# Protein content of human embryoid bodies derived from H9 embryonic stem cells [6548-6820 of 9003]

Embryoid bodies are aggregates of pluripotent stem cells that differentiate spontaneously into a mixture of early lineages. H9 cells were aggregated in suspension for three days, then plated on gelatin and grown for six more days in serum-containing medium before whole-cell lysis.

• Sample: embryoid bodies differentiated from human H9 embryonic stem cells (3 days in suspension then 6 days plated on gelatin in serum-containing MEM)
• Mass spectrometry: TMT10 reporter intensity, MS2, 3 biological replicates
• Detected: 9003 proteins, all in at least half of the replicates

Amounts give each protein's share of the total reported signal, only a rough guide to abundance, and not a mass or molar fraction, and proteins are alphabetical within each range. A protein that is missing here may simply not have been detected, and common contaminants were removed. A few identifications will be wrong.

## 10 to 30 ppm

• ABL2
• ACD
• ACOT11
• ACOX3
• ACTBL2
• ACTR3B
• ACTR6
• AEBP2
• AGO3
• AKAP10
• AKIRIN2
• ALKBH1
• ALKBH4
• ANAPC10
• ANAPC16
• AP5M1
• ARFGEF3
• ARHGAP45
• ARHGEF26
• ASDURF
• ATF1
• ATG2A
• ATN1
• ATP13A3
• ATP9A
• BAG4
• BLOC1S5
• BMP1
• BRF1
• BRMS1
• C15orf40
• C19orf25
• CADPS2
• CAMK4
• CARMIL2
• CASP1/CARD16
• CCDC138
• CDC42EP2
• CDCA5
• CDCP1
• CEND1
• CNTLN
• COBLL1
• COL16A1
• COL8A1
• COLEC12
• COPZ2
• COX18
• CST3
• CYP1B1
• DAGLB
• DCAF11
• DCAF15
• DCUN1D4
• DIS3L
• DNAJB2
• DOLK
• DOP1B
• DPH3
• DTNB
• DYNC2I1
• ELFN1
• ELMO1
• EMC10
• ENDOD1
• F10
• F3
• FADD
• FAM76A
• FAM83B
• FBXO11
• FEZ2
• FGD1
• FHOD3
• FOXP1
• GABARAPL1
• GALNT16
• GARRE1
• GEMIN6
• GNG2
• GNPTAB
• GPATCH11
• GPBP1L1
• GPM6B
• HEG1
• HIC2
• HPS5
• HSPB2
• IFITM3
• IFT52
• IL6ST
• ING5
• INO80
• IQSEC2
• IRAK4
• ISL1/ISL2
• JAG1
• JMJD6
• JUN
• KAT6A
• KAT6B
• KBTBD11
• KBTBD8
• KCTD3
• KDM5A
• KIAA2013
• KIF18A
• KLHDC8B
• KLHL15
• KLRG2
• LARP6
• LIN7A
• LINGO1
• LPL
• LRIF1
• LRP8
• LRR1
• LRRC8D
• LYRM2
• LYSMD1
• MACIR
• MARF1
• MAST2
• MAX
• MBNL2
• MCM8
• MCUB
• MDFIC
• MED10
• METTL8
• MICALL2
• MIGA1
• MINK1
• MITD1
• MLF2
• MPP1
• MRPL21
• MRPL27
• MRPL41
• MRPL42
• MTERF1
• MTFR1
• MTNAP1
• MUL1
• MYH11
• MYO5B
• MYO9A
• NAF1
• NCOA1
• NDUFAF3
• NDUFAF5
• NET1
• NLGN2
• NOTCH1
• NPTX2
• NR2C2
• NRCAM
• NUFIP1
• PAGR1
• PANK2
• PCDHGB7/PCDHGB2
• PCTP
• PGAM2
• PGGHG
• PHF1
• PHF20L1
• PIAS1
• PIK3C2B
• PKN3
• PLPP1
• POLR2F
• PRR11
• PTGS2
• PTOV1
• RAB29
• RAB30
• RAB39B
• RAB3A
• RAB3IL1
• RAD51
• RAD54B
• RAP1GAP2
• RBCK1
• RBM23
• RBM47
• RFX7
• RGS12
• RIPOR2
• RNF11
• RNF138
• RSL24D1
• RXRA
• SAC3D1
• SASS6
• SC5D
• SCAPER
• SEC61A2
• SELENOS
• SEMA3C
• SERF1A
• SERINC3
• SETD6
• SH3GL3
• SIAH1
• SIRPA
• SKI
• SLAIN1
• SLC12A9
• SLC27A3
• SLC38A2
• SLC38A9
• SLC5A6
• SLC7A6OS
• SLC8A1
• SNTA1
• SNX15
• SNX19
• SNX21
• SNX7
• SP4
• STAP2
• STARD13
• STK11IP
• STX2
• SUGCT
• SYVN1
• TBC1D1
• TBC1D2B
• TCEAL7
• TEAD2
• TIMM17B
• TIMM29
• TMED3
• TMED5
• TMEM259
• TOMM40L
• TPRKB
• TRAPPC10
• TRIM13
• TRIM27
• TRIML2
• TRNAU1AP
• TSSC4
• TTLL4
• TUBA8
• UBXN2B
• ULK1
• VMA21
• VMA22
• VRK3
• WDR13
• WDR25
• WRAP53
• XYLB
• YBX2
• YOD1
• ZBED4
• ZBTB3
• ZDHHC5
• ZFP62
• ZFP64
• ZFP82
• ZIC2
• ZNF131
• ZNF358
• ZNF460
• ZNF48
• ZNF503
• ZNF511
• ZNF770
• ZSCAN18
• ZSCAN21
• ZSCAN26